# Dmel\CG2065 – NADP-retinol dehydrogenase in Drosophila melanogaster

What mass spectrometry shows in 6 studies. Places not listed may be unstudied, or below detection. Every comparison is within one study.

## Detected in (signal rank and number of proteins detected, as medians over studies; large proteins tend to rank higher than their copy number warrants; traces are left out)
larva [rank 450 of 5100 (2 studies, 220 to 690)]
prepupa [rank 1700 of 6900 (1 study)]
testis [rank 2900 of 5700 (1 study)]

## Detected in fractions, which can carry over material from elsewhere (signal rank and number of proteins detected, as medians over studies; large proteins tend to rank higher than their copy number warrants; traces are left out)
S2 cells, lipid droplets [rank 240 of 4100 (1 study)]

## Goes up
P. entomophila infection (6 h) vs uninfected — dissected guts of adult male Drosophila melanogaster — 3.7x (n=5)
P. entomophila infection (16 h) vs uninfected — dissected guts of adult male Drosophila melanogaster — 3.4x (n=5)
P. entomophila infection (16 h) vs uninfected — dissected guts of adult female Drosophila melanogaster — 3.5x (n=5)
heterozygous atg2 mutation vs mtDNA mutator alone — whole third instar Drosophila melanogaster larvae — 1.7x (n=4)
heterozygous dilp1 mutation vs mtDNA mutator alone — whole third instar Drosophila melanogaster larvae — 2.6x (n=4)
heterozygous tim14 mutation vs mtDNA mutator alone — whole third instar Drosophila melanogaster larvae — 2.4x (n=4)

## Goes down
POLγ exonuclease-deficient mtDNA mutator vs tamas wild-type control — fat body of third instar Drosophila melanogaster larvae — 2.4x (n=4)
salm knockdown vs wild type — indirect flight muscles of adult Drosophila melanogaster — 1.9x (n=2)
POLγ exonuclease-deficient mtDNA mutator vs tamas wild-type control — whole third instar Drosophila melanogaster larvae — 1.7x (n=4)

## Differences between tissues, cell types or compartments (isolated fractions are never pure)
jump muscle vs flight muscle — Drosophila melanogaster — 2.4x lower (n=2)